# Saccharomyces cerevisiae Thioredoxin-3, mitochondrial (TRX3) [P25372]

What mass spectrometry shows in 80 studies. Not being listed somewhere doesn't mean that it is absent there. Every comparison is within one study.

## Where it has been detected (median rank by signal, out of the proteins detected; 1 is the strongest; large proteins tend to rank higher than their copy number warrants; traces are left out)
- colonies; rank 380 of 2500 (1 study)
- cultured cells; rank 970 of 3300 (68 studies, middle half 680 to 1600)
- meiotic cells; rank 1000 of 2600 (1 study)

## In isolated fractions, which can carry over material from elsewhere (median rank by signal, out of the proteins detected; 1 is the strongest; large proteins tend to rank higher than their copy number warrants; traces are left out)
- cultured cells, mitochondria; rank 310 of 2700 (6 studies, 83 to 600)
- cultured cells, 3,000 g pellet; rank 650 of 3900 (1 study)
- cultured cells, 1,000 g pellet; rank 850 of 3900 (1 study)

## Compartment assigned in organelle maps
- mitochondrion; yeast cells

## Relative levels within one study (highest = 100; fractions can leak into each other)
- fractions of cultured cells: carbonate-washed membranes 100, whole 85, crude membranes 66, ER membranes, Rtn1 immunoisolation 40
- fractions of cultured cells: 3,000 g pellet 100, 1,000 g pellet 68, 6,000 g pellet 22

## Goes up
- tunicamycin (4 h) vs untreated — wild-type Saccharomyces cerevisiae cells grown in SCD medium — 2.4× (n=4)
- tunicamycin (4 h) vs untreated, in rpn4 deletion cells — wild-type Saccharomyces cerevisiae cells grown in SCD medium — 1.9× (n=4)
- ethanol vs glucose as carbon source, wild type — Saccharomyces cerevisiae cells — 1.9× (n=4)

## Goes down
- nitrogen limitation (C/N 30) vs carbon limitation — Saccharomyces cerevisiae chemostat cultures at dilution rate 0.2 per hour — 1.3× (n=2)
- 2 h recovery vs YPE growth, wild type — Saccharomyces cerevisiae cells — 1.6× (n=3)
- atg13 deletion vs wild type, both under nitrogen starvation — Saccharomyces cerevisiae W303-derived yeast cells — 1.6× (n=3)
- atg13 pho81 double deletion vs wild type, both under nitrogen starvation — Saccharomyces cerevisiae W303-derived yeast cells — 1.7× (n=3)

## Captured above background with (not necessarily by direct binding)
- HA-PUB1 mutant N pull-down vs background control pull-down — anti-HA pull-downs from Saccharomyces cerevisiae cell lysates — 3.1× (n=5)
- DestniID-Odc1 proximity labeling vs empty-vector control — streptavidin pull-downs of desthiobiotin-labeled proteins from Saccharomyces cerevisiae cells — 2.3× (n=3)
- intermembrane space APEX vs no APEX, wild type — streptavidin pull-downs of biotinylated proteins from isolated mitochondria of Saccharomyces cerevisiae — quantified only in WT IMS-APEX (n=4)